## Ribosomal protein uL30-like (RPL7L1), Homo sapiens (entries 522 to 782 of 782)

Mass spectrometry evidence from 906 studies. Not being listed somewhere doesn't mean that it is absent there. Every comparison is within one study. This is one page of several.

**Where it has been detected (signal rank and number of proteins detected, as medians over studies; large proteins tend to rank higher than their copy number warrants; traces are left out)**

* KBM-7 cells  #4500 of 7500 (1 study)
* choroid plexus organoids  #4100 of 6300 (1 study)
* mesangial cells  #4300 of 6800 (1 study)
* K029A cells  #4400 of 6600 (1 study)
* pancreatic neuroendocrine neoplasm  #4800 of 7000 (1 study)
* embryoid bodies  #4900 of 7200 (1 study)
* metastatic pancreatic ductal adenocarcinoma tumor  #4900 of 7000 (1 study)
* foreskin fibroblasts  #5100 of 7200 (1 study)

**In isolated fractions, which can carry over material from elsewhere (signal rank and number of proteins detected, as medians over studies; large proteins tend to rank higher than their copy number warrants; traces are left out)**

* RPE1 cells, chromatin  #230 of 4600 (1 study)
* foreskin fibroblasts, nucleus  #290 of 4500 (1 study)
* naive pluripotent stem cells, chromatin  #330 of 5600 (1 study)
* HCT116 cells, nucleoli  #140 of 970 (1 study)
* HEK293 cells, Sarkosyl-soluble fraction  #330 of 3300 (1 study)
* HEK293 cells, chromatin  #460 of 4500 (1 study)
* NCI-H358 tumoroids, extracellular matrix extract  #350 of 2500 (1 study)
* ARH-77 cells, cell surface  #360 of 2500 (1 study)
* U2OS cells, chromatin  #480 of 4400 (2 studies, 190 to 760)
* H1299 cells, nuclear inclusions  #430 of 3300 (1 study)
* coronary artery endothelial cells, nucleus  #280 of 1200 (1 study)
* iPSC-derived cardiac fibroblast matrix, decellularized extracellular matrix  #630 of 5700 (1 study)
* U2OS cells, microtubule-enriched residue  #440 of 2800 (1 study)
* HEK293F cells, nucleus  #600 of 5100 (1 study)
* MDA-MB-231 cells, nucleus  #620 of 4600 (1 study)
* IMR-90 cells, insoluble fraction  #910 of 7300 (1 study)
* HL-60 cells, nucleus  #480 of 1900 (1 study)
* NGP cells, plasma membrane  #830 of 5500 (1 study)
* RS4;11 cells, cell surface  #610 of 2600 (1 study)
* RPMI 8226 cells, cell surface  #650 of 2900 (2 studies, 630 to 680)
* pancreatic cancer cell lines, nucleus  #670 of 2800 (1 study)
* REH cells, cell surface  #610 of 2300 (1 study)
* PNT2 cells, membranes  #720 of 3000 (1 study)
* AMO-1 cells, cell surface  #760 of 3300 (2 studies, 610 to 920)
* HEK293 cells, polysome fractions 11-20  #640 of 2300 (1 study)
* fibroblasts, nucleus  #1100 of 6600 (1 study)
* KBM-7 cells, chromatin  #770 of 3200 (1 study)
* EBV B lymphoblastoid cells, cell surface  #730 of 2700 (1 study)
* RPE1 cells, DNA-protein cross-links  #660 of 2200 (1 study)
* HCT116 cells, nucleus  #840 of 3500 (3 studies, 270 to 920)
* SU-DHL-5 cells, chromatin  #820 of 3400 (1 study)
* fibroblasts, nucleus (Homo sapiens with Murine respirovirus)  #1200 of 6600 (1 study)
* HEK293 cells, nucleoplasm  #840 of 3400 (1 study)
* L363 cells, cell surface  #830 of 3000 (1 study)
* SK-N-AS cells, plasma membrane  #1000 of 4400 (1 study)
* MM.1S cells, cell surface  #830 of 2900 (1 study)
* rhabdomyosarcoma cells, membranes  #1100 of 4500 (1 study)
* Huh7 cells, nucleus  #1200 of 4200 (1 study)
* HEK293T cells, microsomes  #1400 of 6400 (1 study)
* engineered vascular tissue, ECM-enriched extract (guanidine)  #1700 of 7800 (1 study)
* SK-N-BE(2)-C cells, plasma membrane  #1500 of 4900 (1 study)

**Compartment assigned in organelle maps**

* nucleus  U2OS cells, NCI-H1568 cells, NCI-H1975 cells, NCI-H2009 cells, NCI-H727 cells, Flp-In 293 cells, SGBS adipocytes, SGBS preadipocytes, iNeurons, CFBE41o- cells
* nucleus, including nucleolus  HCC827 cells, MCF7 cells, NCI-H322 cells, U251 cells

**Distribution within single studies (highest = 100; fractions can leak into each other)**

* HCC2157 cells 100, HCC1599 cells 86, MDA-MB-231 cells 72, MDA-MB-468 cells 66, down to SUM185PE cells 55
* RKO cells 100, induced pluripotent stem cells 86, HT-29 cells 54
* REH cells cell surface 100, RS4;11 cells cell surface 93, EBV B lymphoblastoid cells cell surface 71, BEL-1 cells cell surface 55, down to TOM-1 cells cell surface 30
* Kasumi-1 cells 100, U-937 cells 99, SD-1 cells 98, PLB-985 cells 95, down to SET-2 cells 41
* KYSE-270 cells 100, SU.86.86 cells 88, TT cells 46, COR-L24 cells 26
* induced pluripotent stem cells 100, HUVEC 27, iPSC-derived endothelial cells 24
* HepG2 cells 100, HLE cells 84, HLF cells 81, HuH-1 cells 68, down to SNU-387 cells 32
* SK-MEL-2 cells 100, SK-MEL-147 cells 99, BLM cells 97, Jurkat cells 86, down to K562 cells 45
* MIA PaCa-2 cells 100, SW1990 cells 71, Panc 10.05 cells 67, PANC-1 cells 64, down to HPAC cells 24
* HepG2 cells 100, HLE cells 84, HLF cells 80, HuH-1 cells 68, down to SNU-387 cells 31
* GIN28 cells 100, astrocytes 82, GIN8 cells 62, GIN31 cells 49
* ES-2 cells 100, NIH:OVCAR-3 cells 66, IGROV1 cells 62, A2780 cells 59, down to KURAMOCHI cells 27
* fractions of neural stem cells: nucleus 100, whole 24, cytosol 24
* K562 cells 100, NOMO-1 cells 50, MOLM-16 cells 46
* fractions of HEK293T cells: microsomes 100, REEP5-positive ER membrane vesicles 50, whole 27

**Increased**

* ITM2B knockdown vs control — migrasomes purified from human 786-O renal carcinoma cells — 1.5× (n=3)
* CR-1-31-B (10 nM, 36 h) vs DMSO — human A375 melanoma cells — 1.5× (n=4)
* tubercidin vs DMSO, SARS-CoV-2 infected — human A549-ACE2 cells — 1.6× (n=4)
* EBV infection (2 days) vs uninfected — primary B cells isolated from human peripheral blood and cultured — 1.8× (n=3)
* EBV infection (4 days) vs uninfected — primary B cells isolated from human peripheral blood and cultured — 1.6× (n=3)
* EBV infection (7 days) vs uninfected — primary B cells isolated from human peripheral blood and cultured — 1.5× (n=3)
* EBV infection (14 days) vs uninfected — primary B cells isolated from human peripheral blood and cultured — 1.3× (n=3)
* DZNep vs vehicle, SARS-CoV-2 infected — primary normal human bronchial epithelial cells (NHBE) grown in culture — 1.5× (n=6)
* primary colorectal cancer tumour vs normal colon tissue — formalin-fixed paraffin-embedded tissue from colorectal cancer patients — 2.1× (n=16)
* colorectal cancer tumor vs adjacent normal tissue — colon tissue from colorectal cancer patients — 2× (n=45)
* cysteine vs untreated — human cultured cells — 1.5× (n=3)
* invasive carcinoma vs FOXJ1-negative epithelium — laser-microdissected epithelial cells from human fallopian tube lesions and high-grade serous carcinoma — 1.6× (n=6)
* MG132 vs DMSO in cysteine-free medium — human HEK293T cells — 2.4× (n=4)
* MLN4924 vs DMSO in cysteine-free medium — human HEK293T cells — 1.9× (n=4)
* MG132 (from 2 h after infection) vs no MG132, in vaccinia virus infection at 12 h — human HFFF-TERT fibroblasts — 1.3× (n=3)
* narciclasine (24 h) vs DMSO — human HMC3 microglial cells — 1.6× (n=3)
* iPSC 201B7 vs parental dermal fibroblasts — human induced pluripotent stem cells 201B7 vs human dermal fibroblasts HDF1388 in culture — 3.2× (n=3)
* passage 0 vs day 17 of differentiation — human induced pluripotent stem cells differentiated into keratinocytes in culture — 1.7× (n=5)
* lymphocyte-rich hepatocellular carcinoma vs adjacent normal tissue — formalin-fixed paraffin-embedded liver tissue from patients with hepatocellular carcinoma — 1.6× (n=13)
* lung tumor vs normal tumor-adjacent tissue — lung tissue of non-small cell lung cancer patients — 1.6× (n=25)
* classical Hodgkin lymphoma cells vs germinal centre B cells — laser-microdissected cells from FFPE lymph node tissue of a patient with composite lymphoma — 2.4× (n=4, technical repeats)
* classical Hodgkin lymphoma cells vs small lymphocytic lymphoma cells — laser-microdissected cells from FFPE lymph node tissue of a patient with composite lymphoma — 4.1× (n=4, technical repeats)
* stimulation (anti-CD3/CD28, IL-12, IL-18, 18 h) vs IL-2 only — IL-2 expanded human MAIT cells isolated from blood and cultured — 1.8× (n=4)
* day 10 vs day 1 of differentiation, without IGF1 — primary human myotubes differentiated in culture from skeletal muscle myoblasts in serum-free medium — 1.8× (n=4)
* ALKAL2 with lorlatinib vs ALKAL2 alone, 24 h — human NB1 neuroblastoma cells — 1.3× (n=2)
* PRLX-93936 (500 nM, 10 h) vs DMSO — human PANC-1 pancreatic cancer cells — 1.5× (n=3)
* 12 h after enzymatic dissociation vs undissociated monolayer — human induced pluripotent stem cell-derived retinal pigment epithelium monolayers — 1.5× (n=3)
* 48 h after enzymatic dissociation vs undissociated monolayer — human induced pluripotent stem cell-derived retinal pigment epithelium monolayers — 1.4× (n=3)
* TNF plus Smac mimetic plus IDN-6556 (7 h) vs untreated — culture supernatant of human U937 cells — quantified only in necroptosis 7h (n=4)
* TBXT-inhibiting DARPin D4 vs control DARPin E3_5, both with non-targeting sgRNA — human UM-Chor1 chordoma cells expressing Cas9 — 1.6× (n=3)

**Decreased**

* 22Rv1 prostate cancer cells vs benign RWPE-1 cells, both in MEM — human 22Rv1 prostate cancer cells vs human RWPE-1 benign prostate epithelial cells — 2.8× (n=3)
* 3D culture vs 2D adherent culture, control shGFP cells — human A673 Ewing sarcoma cells — 1.5× (n=3)
* 24 h after induction vs uninduced, both DMSO vehicle — chromatin fraction of human BLaER1 cells — 2.7× (n=3)
* prototypic OROV BeAn infection vs mock — brain organoids derived from human induced pluripotent stem cells — quantified only in Mock (n=3)
* novel reassortant OROV infection vs mock — brain organoids derived from human induced pluripotent stem cells — quantified only in Mock (n=3)
* SARS-CoV-2 infection (24 h) vs mock — human Calu-3 cells — 1.6× (n=3)
* day 43 vs day 0 of differentiation — human cerebral organoids derived from stem cells — 1.8× (n=4)
* day 70 vs day 0 of differentiation — human cerebral organoids derived from stem cells — 2.3× (n=4)
* day 120 vs day 0 of differentiation — human cerebral organoids derived from stem cells — 2.1× (n=4)
* differentiated cells vs stem cells — differentiated epithelial cells of human colon organoids grown in vitro vs stem cells of human colon organoids grown in vitro — 1.5× (n=3)
* cortical organoids (IDMA medium) vs undifferentiated iPSCs — 10-week cortical organoids differentiated from human induced pluripotent stem cells vs human induced pluripotent stem cells (UCLiOO017-A-1 line) — 5.5× (n=3)
* cortical organoids (BrainPhys medium) vs undifferentiated iPSCs — 10-week cortical organoids differentiated from human induced pluripotent stem cells vs human induced pluripotent stem cells (UCLiOO017-A-1 line) — 2.7× (n=3)
* STM METTL3 inhibitor vs DMSO — cultured human cells — 1.3× (n=4)
* 14 days of differentiation (PBS) vs undifferentiated — human neural stem cells differentiated in culture for 14 days vs human neural stem cells in culture — 2.1× (n=3)
* embryoid bodies vs iPSCs — embryoid bodies differentiated from human hi12 iPSCs vs human hi12 induced pluripotent stem cells — 1.4× (n=3)
* embryoid body differentiation vs undifferentiated stem cells — embryoid bodies differentiated from human H9 embryonic stem cells vs human H9 embryonic stem cells — 1.4× (n=3)
* embryoid body differentiation vs undifferentiated stem cells — embryoid bodies differentiated from human HS980 embryonic stem cells vs human HS980 embryonic stem cells — 1.6× (n=3)
* polychromatophilic stage vs late basophilic stage — FACS-sorted erythroid cells from in vitro differentiation of human CD34+ hematopoietic stem and progenitor cells — 1.8× (n=4)
* neoplastic parenchyma vs histologically healthy acinar parenchyma — microdissected parenchymal regions of pancreas from pancreatic ductal adenocarcinoma patients — 18× (n=9)
* HSV-1 infection 36 h vs 0 h — human gingival fibroblasts cultured in vitro — 1.8× (n=3)
* HSV-1 infection 48 h vs 0 h — human gingival fibroblasts cultured in vitro — 1.7× (n=3)
* TGFB1 (10 ng/mL, 48 h) vs untreated — human HCCLM3 hepatocellular carcinoma cells — 1.6× (n=3)
* indisulam (24 h) vs DMSO — human HCT116 cells — 1.6× (n=6)
* CSC-enriched spheroids in serum-free 3D culture vs adherent parental cells in serum-containing medium — human HCT116 colorectal cancer cells — 2.1× (n=3)
* doxycycline induction of GFP-TDP-43 wild type vs uninduced — human HEK-293 cells with a doxycycline-inducible GFP-TDP-43 wild type transgene — 1.6× (n=4)
* chronic heat stress 39 °C for 4 days vs 37 °C, wild type — human HEK293T cells — 1.6× (n=3)
* chronic heat stress 39 °C for 4 days vs 37 °C, Hsp90α knockout — human HEK293T cells — 1.9× (n=3)
* chronic heat stress 39 °C for 4 days vs 37 °C, Hsp90β knockout — human HEK293T cells — 1.9× (n=3)
* 14 days on 2D polystyrene vs day 0 — CD34-positive hematopoietic stem cells from mobilized peripheral blood of healthy donors, expanded in vitro — 2.2× (n=4)
* 14 days on 3D PDMS scaffolds vs day 0 — CD34-positive hematopoietic stem cells from mobilized peripheral blood of healthy donors, expanded in vitro — 2× (n=4)
* day 12 of hepatogenic differentiation vs day 0 undifferentiated — human induced pluripotent stem cells undergoing hepatogenic differentiation — 5× (n=4)
* MVA infection (8 h) vs mock-infected — human HFFF-TERT telomerase-immortalised foreskin fibroblasts — 1.6× (n=2)
* MVA infection (12 h) vs mock-infected — human HFFF-TERT telomerase-immortalised foreskin fibroblasts — 2× (n=2)
* MVA infection (18 h) vs mock-infected — human HFFF-TERT telomerase-immortalised foreskin fibroblasts — 2.4× (n=2)
* sodium butyrate (0.5 mM, 5 days) vs undifferentiated — human HL-60 clone 15 cells — 1.7× (n=4)
* day 7 vs day 0 of differentiation — human imBMEP-A immortalized bone marrow erythroid progenitor cells — 4.4× (n=8)
* Ngn2-induced neurons (18 days) vs hiPSCs — human hiPSC-derived Ngn2-induced neurons vs human hiPSCs — 2.5× (n=2)
* differentiation time point 10 vs time point 1 — human iPSC-derived NGN2-induced glutamatergic neurons — 3.7× (n=2)
* day 1 vs day 0 of neuronal differentiation — H9 human embryonic stem cells differentiating into induced neurons by NGN2 induction — 1.3× (n=2)
* day 2 vs day 0 of neuronal differentiation — H9 human embryonic stem cells differentiating into induced neurons by NGN2 induction — 1.8× (n=2)
* day 4 vs day 0 of neuronal differentiation — H9 human embryonic stem cells differentiating into induced neurons by NGN2 induction — 2× (n=2)
* day 6 vs day 0 of neuronal differentiation — H9 human embryonic stem cells differentiating into induced neurons by NGN2 induction — 2.1× (n=2); this study has 3 more such comparisons
* day 7 of neuronal induction vs undifferentiated iPSCs — human iPSC-derived cells carrying doxycycline-inducible NGN2, cultured feeder-free — 2.8× (n=3)
* day 14 of neuronal induction vs undifferentiated iPSCs — human iPSC-derived cells carrying doxycycline-inducible NGN2, cultured feeder-free — 2.4× (n=3)
* day 60 vs day 5 of maturation, wild type — human iPSC-derived cardiomyocytes — 4.1× (n=3)
* iPSC-derived endothelial cells (day 21) vs undifferentiated iPSCs — human iPSC-derived endothelial cells vs human induced pluripotent stem cells — 3× (n=3)
* day 17 of differentiation vs day 0 — human induced pluripotent stem cells differentiated into keratinocytes in culture — 3.1× (n=5)
* day 7 of neuronal differentiation vs undifferentiated iPSCs — human KOLF2.1J iPSCs differentiated into neurons in culture — 1.9× (n=5)
* day 10 of neuronal differentiation vs undifferentiated iPSCs — human KOLF2.1J iPSCs differentiated into neurons in culture — 2.8× (n=5)
* day 14 of neuronal differentiation vs undifferentiated iPSCs — human KOLF2.1J iPSCs differentiated into neurons in culture — 3.2× (n=5)
* day 21 of neuronal differentiation vs undifferentiated iPSCs — human KOLF2.1J iPSCs differentiated into neurons in culture — 3.4× (n=5)
* day 28 of neuronal differentiation vs undifferentiated iPSCs — human KOLF2.1J iPSCs differentiated into neurons in culture — 4.3× (n=5)
* day 1 vs day 0 of doxycycline-induced NGN3 differentiation — human NGN3-inducible iPSC-derived neurons (NGN3m line) differentiated in culture — 1.5× (n=3)
* day 3 vs day 0 of doxycycline-induced NGN3 differentiation — human NGN3-inducible iPSC-derived neurons (NGN3m line) differentiated in culture — 2.2× (n=3)
* day 5 vs day 0 of doxycycline-induced NGN3 differentiation — human NGN3-inducible iPSC-derived neurons (NGN3m line) differentiated in culture — 1.8× (n=3)
* HSV-1 (MOI 0.1, 5 days) vs mock infection — human iPSC-derived (KOLF2.1J) neurons differentiated for 21 days — 1.8× (n=3)
* 10 nM R1881 vs ethanol vehicle — human LNCaP cells grown in charcoal-stripped serum medium — 1.7× (n=3)
* day 15 of differentiation vs day 0, wild type — human LUHMES cells differentiated towards neurons in culture — 4.9× (n=3)
* TGF-β1 (10 days) vs untreated — human MCF10A cells — 1.4× (n=2)
* co-culture with neural progenitor cells vs spheroids alone — human MCF-7 breast cancer cells FACS-sorted from 3D spheroids — 1.3× (n=4)
* 3T3-L1A-derived extracellular vesicles (2 µg/ml, 48 h) vs untreated — human MCF-7 breast cancer cells — 2× (n=9)
* palbociclib (7 days) vs DMSO, in serum-containing medium — human MDA-MB-231 breast cancer cells — 2.1× (n=2)
* palbociclib (7 days) vs DMSO, serum-free medium for the last 24 h — human MDA-MB-231 breast cancer cells — 1.7× (n=3)
* radioresistant vs parental (radiosensitive) — human MDA-MB-231 triple-negative breast cancer cells — 2.6× (n=3)
* PROTAC 43 (100 nM, 5 h) vs DMSO — human MV4-11 leukemia cells — 1.6× (n=4)
* PROTAC 5a1 plus PROTAC 43 (100 nM each, 5 h) vs DMSO — human MV4-11 leukemia cells — 1.5× (n=4)
* PROTAC 43 pretreatment vs DMSO pretreatment, both followed by a1dj (10 nM, 2 h) — human MV4-11 leukemia cells — 1.6× (n=4)
* IGF1 supplementation vs none, day 7 of differentiation — primary human myotubes differentiated in culture from skeletal muscle myoblasts in serum-free medium — 2× (n=4)
* IGF1 supplementation vs none, day 10 of differentiation — primary human myotubes differentiated in culture from skeletal muscle myoblasts in serum-free medium — 1.7× (n=4)
* day 10 vs day 1 of differentiation, with IGF1 — primary human myotubes differentiated in culture from skeletal muscle myoblasts in serum-free medium — 1.6× (n=4)
* neural progenitor cells vs pluripotent stem cells — neural progenitor cells differentiated from human induced pluripotent stem cells vs human induced pluripotent stem cells — 1.9× (n=6)
* wheldone (1 µM, 24 h) vs DMSO — human OV231 ovarian cancer cells — 1.7× (n=3)
* wheldone (1 µM, 24 h) vs DMSO — human OV81.2 ovarian cancer cells — 1.6× (n=3)
* wheldone (1 µM, 24 h) vs DMSO — human OVCAR3 ovarian cancer cells — 1.6× (n=3)
* 500 nM brequinar (24 h) vs DMSO — human PaTu-8902 pancreatic cancer cells — 1.4× (n=3)
* 5 uM brequinar (24 h) vs DMSO — human PaTu-8902 pancreatic cancer cells — 2.5× (n=3)
* 500 nM brequinar (7 days) vs DMSO — human PaTu-8902 pancreatic cancer cells — 2.7× (n=3)
* 5 uM brequinar (7 days) vs DMSO — human PaTu-8902 pancreatic cancer cells — 4.6× (n=3)
* 500 nM brequinar (24 h) vs DMSO — human PaTu-8988T pancreatic cancer cells — 1.4× (n=3)
* 5 uM brequinar (24 h) vs DMSO — human PaTu-8988T pancreatic cancer cells — 3.1× (n=3)
* PC3 prostate cancer cells vs benign RWPE-1 cells, both in MEM — human PC3 prostate cancer cells vs human RWPE-1 benign prostate epithelial cells — 2× (n=3)
* diclofenac (6 h) vs untreated — primary human hepatocytes in culture — 1.6× (n=3)
* day 3 vs day 0 of neuronal induction, 2D culture — human ReNcell neural stem cells differentiated into neurons — 1.8× (n=2)
* day 8 vs day 0 of neuronal induction, 2D culture — human ReNcell neural stem cells differentiated into neurons — 2.2× (n=2)
* day 18 vs day 0 of neuronal induction, 2D culture — human ReNcell neural stem cells differentiated into neurons — 2.2× (n=2)
* day 3 vs day 0 of neuronal induction, 3D culture — human ReNcell neural stem cells differentiated into neurons — 1.9× (n=2); this study has 2 more such comparisons
* 6 h recovery vs no recovery after 1.75 mM formaldehyde, wild type — DNA-cross-linked proteins purified (PxP) from human RPE1 cells — 3.6× (n=3)
* differentiated vs undifferentiated, wild type — human SH-SY5Y neuroblastoma cells — 1.7× (n=3)
* 8 days vs 0 min of differentiation — human pluripotent stem cells differentiating into cerebral organoids — 1.3× (n=4)
* hypoxia vs normoxia, both at pH 6.4 — human SW1222 colorectal cancer cells — 1.7× (n=3)
* acidic pH 6.4 vs pH 7.4, both in hypoxia — human SW1222 colorectal cancer cells — 1.5× (n=3)
* oxaliplatin vs untreated, both with scramble siRNA — human SW620 colorectal cancer cells — quantified only in siScramble (n=3)
* oxaliplatin vs untreated, both with OGT knockdown — human SW620 colorectal cancer cells — quantified only in siOGT (n=3)
* MVA infection with cytosine arabinoside (12 h) vs mock-infected (12 h) — PMA-differentiated human THP-1 macrophages — 1.3× (n=2)
* PMA-differentiated M0 macrophages vs undifferentiated THP-1 monocytes — PMA-differentiated human THP-1 macrophages vs human THP-1 cells — 1.5× (n=3)
* DON vs untreated — human U937 promonocytic cells — 1.5× (n=3)
* DON plus prostratin vs untreated — human U937 promonocytic cells — 1.4× (n=3)

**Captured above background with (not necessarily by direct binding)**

* p62 pull-down vs IgG control, untreated cells — anti-p62 immunoprecipitates from human A549 cells vs IgG control immunoprecipitates from human A549 cells — 3.6× (n=4)
* anti-SND1 pull-down vs IgG, uninfected cells — co-immunoprecipitations from human A549-ACE2 cells — 2.5× (n=2)
* GFP-ELOF1 pull-down vs GFP alone, untreated — GFP pull-downs from chromatin-enriched fractions of human cells — quantified only in ELOF1 (n=4)
* GFP-ELOF1 pull-down vs GFP alone, after UV — GFP pull-downs from chromatin-enriched fractions of human cells — quantified only in ELOF1 UV (n=4)
* mutant GFP-ELOF1 pull-down vs GFP alone, untreated — GFP pull-downs from chromatin-enriched fractions of human cells — quantified only in ELOF1 mutant (n=4)
* mutant GFP-ELOF1 pull-down vs GFP alone, after UV — GFP pull-downs from chromatin-enriched fractions of human cells — quantified only in ELOF1 mutant UV (n=4)
* NDUFAF8-HA pull-down vs mock pull-down — anti-HA pull-downs from human cultured cells — quantified only in NDUFAF8-HA (n=4)
* ATP5A pull-down vs mitochondrial-targeted control, empty vector, DMSO — streptavidin pull-downs of mitochondrial fractions from human cultured cells expressing TurboID (BF) fusions — 2.4× (n=3)
* guanidine-extracted ECM-enriched fraction vs tissue lysis buffer soluble fraction — engineered vascular tissues (fibrin-based 3D hydrogels) from primary human aortic smooth muscle cells, deglycosylated — 7.9× (n=7)
* ADAR1 p110 wild-type bait vs GFP control bait, no interferon — tagged-bait pull-downs from human Flp-In T-REx 293 cells — 27× (n=3)
* ADAR1 p150 wild-type bait vs GFP control bait, no interferon — tagged-bait pull-downs from human Flp-In T-REx 293 cells — 12× (n=2)
* BirA-ADAR1 p110 vs BirA-GFP, both poly(I:C) treated — BioID proximity-labeling pull-downs from human Flp-In T-REx 293 cells — quantified only in p110 poly(I:C) (n=3)
* SRBD1-HA pull-down vs parental cells without HA tag — anti-HA pull-downs from formaldehyde-crosslinked human HAP1 cells — 3× (n=4)
* anti-IGF2BP3 pull-down vs control IgG, DMSO vehicle — anti-IGF2BP3 or control IgG immunoprecipitates from human HCT116 cells — quantified only in IGF2BP3 DMSO (n=3)
* anti-IGF2BP3 pull-down vs control IgG, tunicamycin — anti-IGF2BP3 or control IgG immunoprecipitates from human HCT116 cells — 16× (n=3)
* anti-IGF2BP3 pull-down with RNase wash vs control IgG, DMSO vehicle — anti-IGF2BP3 or control IgG immunoprecipitates from human HCT116 cells — quantified only in IGF2BP3 DMSO RNase (n=3)
* UTP4-GFP pull-down vs control — anti-GFP pull-downs from human HCT116 cells — 4.6× (n=3)
* PES1-GFP pull-down vs untagged control — anti-GFP pull-downs from human HCT116 cells — 3.6× (n=5)
* GTPBP4-GFP pull-down vs untagged control — GFP-trap pull-downs from human HCT116 cells — 4.9× (n=3)
* RPN11-biotin pull-down vs untagged wild-type control, not crosslinked — streptavidin pull-downs from human HCT116 cells — quantified only in RPN11 bait (n=2)
* One-STrEP-LGP2 pull-down vs One-STrEP-Cherry pull-down — Strep-tag pull-downs from human HEK293 cells — quantified only in LGP2 bait (n=3)
* BioID2-RPA1 pull-down vs parental cells without bait, untreated — streptavidin pull-downs of biotinylated proteins from human HEK293 Flp-In T-REx cells — quantified only in RPA1 untreated (n=3)
* BioID2-RPA3 pull-down vs parental cells without bait, untreated — streptavidin pull-downs of biotinylated proteins from human HEK293 Flp-In T-REx cells — quantified only in RPA3 untreated (n=3)
* RIPK2-miniTurbo pull-down vs GFP-miniTurbo, both DMSO — streptavidin pull-downs of miniTurbo proximity labelling in human Flp-In T-REx 293 cells — 2.1× (n=3)
* AMP-Rlig1 pull-down vs bead control, unstressed cells — pull-downs with recombinant AMP-Rlig1 from lysates of human HEK293 Rlig1-knockout cells vs pull-downs with beads alone from lysates of human HEK293 Rlig1-knockout cells — quantified only in AMP-Rlig1 (n=3)
* K57A-Rlig1 pull-down vs bead control, unstressed cells — pull-downs with recombinant K57A-Rlig1 from lysates of human HEK293 Rlig1-knockout cells vs pull-downs with beads alone from lysates of human HEK293 Rlig1-knockout cells — quantified only in K57A-Rlig1 (n=3)
* H1.2 pull-down vs empty beads — Strep-Tactin pull-downs from human HEK293T cell lysate — quantified only in H1.2 (n=3)
* ZDHHC20(Y181G) vs wild-type ZDHHC20, both labelled with 18-Bz probe — probe-labelled, click-enriched proteins from human HEK293T cells overexpressing ZDHHC20 — quantified only in Y181G mutant (n=4)
* CEP70 CC1-2 fragment pull-down vs RAF1 control pull-down — anti-FLAG pull-downs from human HEK293T cells transfected with N-terminal Strep-Flag-tagged constructs — 40× (n=6)
* FLAG-SpCas9 wild type pull-down vs FLAG empty vector — anti-FLAG pull-downs from human HEK293T cells — quantified only in Cas9 WT (n=3)
* FLAG-SpCas9 EAAE mutant pull-down vs FLAG empty vector — anti-FLAG pull-downs from human HEK293T cells — quantified only in Cas9 EAAE (n=2)
* K1 anti-dsRNA antibody pull-down vs control, after RNase T1 treatment — anti-dsRNA antibody pull-downs from RNase T1-treated human HEK293T cell lysate — 14× (n=4)
* RPL28-9xFLAG pull-down vs parental HEK293T pull-down — anti-FLAG pull-downs from human HEK293T cells — quantified only in RPL28 bait (n=4)
* HBc-HA pull-down vs empty vector control pull-down — anti-HA pull-downs from human HepG2-NTCP cells transfected with empty vector or HA-tagged hepatitis B virus core protein — 2.2× (n=3)
* TRIM24 pull-down vs IgG — RIME pull-downs from human MCF-7 cells — quantified only in MCF-7 TRIM24 (n=4)
* ERα pull-down vs IgG, both DMSO-treated — RIME pull-downs from human MCF-7 cells — quantified only in ER DMSO (n=4)
* ERα pull-down vs IgG, both dTRIM24-treated — RIME pull-downs from human MCF-7 cells — quantified only in ER dTRIM24 (n=4)
* anti-ER pull-down vs rabbit IgG, both DMSO-treated — RIME pull-downs from human MCF7 cells — quantified only in ER DMSO (n=4)
* anti-ER pull-down vs rabbit IgG, both Nutlin-treated — RIME pull-downs from human MCF7 cells — quantified only in ER Nutlin (n=4)
* His6-Max pull-down vs His6-GFP control pull-down — His6-tagged bait pull-downs on m-IMAC columns from human MCF-7 cell lysate — 2.9× (n=3, technical repeats)
* NDP52 IP vs control IP, both irradiated — human Group 3 medulloblastoma cells — 3× (n=3)
* anti-USP15 IP vs IgG IP, both after mitomycin C — immunoprecipitates from human MV4-11 acute myeloid leukemia cells — 6.5× (n=3)
* NS4B BioID vs negative control — BioID proximity-labelled proteins from human T-REx HEK293 cells — 5.5× (n=4)
* GFP-FAM111A wild type with doxycycline vs no doxycycline — GFP-Trap pull-downs from human U2OS cells with doxycycline-inducible GFP-FAM111 constructs — 2.7× (n=3)
* YFP-PML pull-down vs wild-type control pull-down, both untreated — anti-GFP nanobody pull-downs from nuclear extracts of human U2OS cells — 2.6× (n=4)

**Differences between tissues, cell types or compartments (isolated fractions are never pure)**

* embryonal carcinoma cells vs foreskin fibroblasts — Homo sapiens — quantified only in EC cells (n=3)
* nucleus vs cytosol, resting cells — Homo sapiens CD4+ T cells — 6.5× higher (n=3)
* nucleus vs cytoplasm in mock-infected cells — Homo sapiens cultured cells — 110× higher (n=4)
* FOXJ1-positive vs FOXJ1-negative epithelium — laser-microdissected epithelial cells from human fallopian tube lesions and high-grade serous carcinoma — 1.8× lower (n=25)
* fibroblasts vs embryonic stem cells — Homo sapiens — 1.6× lower (n=3)
* foreskin fibroblasts vs H9 embryonic stem cells — Homo sapiens — 1.3× lower (n=3)
* foreskin fibroblasts vs HS980 embryonic stem cells — Homo sapiens — 1.5× lower (n=3)
* nuclear vs cytoplasmic fraction, mock-infected — Homo sapiens foreskin fibroblasts — quantified only in Nucleus mock (n=3)
* nuclear fraction vs cytoplasmic fraction — Homo sapiens HEK293F cells — 21× higher (n=4)
* microsomes vs cell lysate — human HEK293T cells expressing cleavable epitope-tagged REEP5 — 3.1× higher (n=3)
* HepG2 cells vs PH5CH hepatocytes — Homo sapiens — 1.9× higher (n=3)
* HUVECs vs iPSCs — Homo sapiens — 3× lower (n=3)
* hiPS cells vs HEK293 cells, both carrying inducible KRAB-dCas9 — Homo sapiens — 1.8× lower (n=3)
* KURAMOCHI vs OVSAHO cells — Homo sapiens — 2× lower (n=6)
* KURAMOCHI vs NIHOVCAR3 cells — Homo sapiens — 2.2× lower (n=6)
* KURAMOCHI vs CAOV3 cells — Homo sapiens — 1.8× lower (n=6)
* liver sinusoidal endothelial cells vs hepatocytes — Homo sapiens — 2.2× higher (n=3)
* nucleus vs whole cell input — human neural stem cells — 3.5× higher (n=4)
* nucleus vs cytosol — human neural stem cells — 4.2× higher (n=4)
* hSYN1::dTomato+ neurons vs SOX2::EGFP+ progenitors at day 40 — Homo sapiens — 1.5× lower (n=3)

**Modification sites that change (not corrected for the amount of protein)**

* K47 acetylation (Q6DKI1): KANSL2 knockout vs wild type — human JJN3 multiple myeloma cells — 1.6× higher (n=4)
* S63 phosphorylation (Q6DKI1): 10% serum (10 min) vs untreated — human ML-1 cells — 2.1× higher (n=4)
* S63 phosphorylation (Q6DKI1): LB-100 (4 µM, 12 h) vs untreated — human SW-480 colorectal adenocarcinoma cells — 2.1× higher (n=4)